Rattus norvegicus Ahctf1 – AT hook containing transcription factor 1 [A0A0G2K160]

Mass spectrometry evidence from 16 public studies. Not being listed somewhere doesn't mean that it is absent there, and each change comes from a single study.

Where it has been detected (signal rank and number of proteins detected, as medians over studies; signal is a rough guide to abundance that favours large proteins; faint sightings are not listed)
- heart primordium; #820 of 7200 (1 study)
- primitive heart tube; #1100 of 7100 (1 study)
- INS-1 cells; #1200 of 5000 (1 study)
- R28 cells; #1200 of 4200 (1 study)
- neurointermediate lobe of pituitary; #2000 of 7400 (2 studies, 1200 to 2800)
- astrocytes; #1700 of 3700 (1 study)
- heart; #2700 of 6700 (1 study)
- INS-1E cells; #3500 of 10000 (1 study)
- atrial cardiomyocytes; #2400 of 4400 (1 study)
- NR8383 cells; #2900 of 6000 (1 study)
- bone marrow mesenchymal stromal cells; #3300 of 7300 (1 study)
- cardiomyocytes; #3200 of 5500 (1 study)
- kidney; #4300 of 7600 (2 studies, 4100 to 4500)

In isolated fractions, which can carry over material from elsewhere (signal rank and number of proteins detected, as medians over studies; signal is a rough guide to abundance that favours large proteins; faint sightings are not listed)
- L6 myoblasts, membranes; #270 of 6200 (1 study)
- INS-1E cells, nucleus; #780 of 9300 (1 study)

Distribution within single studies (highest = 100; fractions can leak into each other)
- fractions of INS-1E cells: nucleus 100, whole 9, membranes 7

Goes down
- 3 days of differentiation vs undifferentiated myoblasts — membrane-enriched fraction of rat L6 myoblast cell line differentiated into myotubes — 1.6x (n=3)
- 7-day myotubes vs undifferentiated myoblasts — membrane-enriched fraction of rat L6 myoblast cell line differentiated into myotubes — 1.9x (n=3)

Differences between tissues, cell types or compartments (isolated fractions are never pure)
- membrane fraction vs total lysate — Rattus norvegicus INS-1E cells — 1.7x lower (n=3)
- nucleus vs total lysate — Rattus norvegicus INS-1E cells — 10x higher (n=3)

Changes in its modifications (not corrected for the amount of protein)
- S1744 phosphorylation (D3ZZZ0): DNP vs untreated — differentiated rat L6 myotubes — 1.9x higher (n=4)
- S1744 phosphorylation (D3ZZZ0): hyperosmotic stress vs untreated — differentiated rat L6 myotubes — 1.7x higher (n=3)
- S1792 phosphorylation (D3ZZZ0): hyperosmotic stress vs untreated — differentiated rat L6 myotubes — 3.4x lower (n=3)
- S1794 phosphorylation (D3ZZZ0): hyperosmotic stress vs untreated — differentiated rat L6 myotubes — 3.2x lower (n=3)
- S1862 phosphorylation (D3ZZZ0): DNP vs untreated — differentiated rat L6 myotubes — 1.7x higher (n=4)
- S1862 phosphorylation (D3ZZZ0): aripiprazole vs untreated — differentiated rat L6 myotubes — 2x higher (n=4)
- S2195 and/or S2199 phosphorylation (D3ZZZ0): hyperosmotic stress vs untreated — differentiated rat L6 myotubes — 6.8x higher (n=3)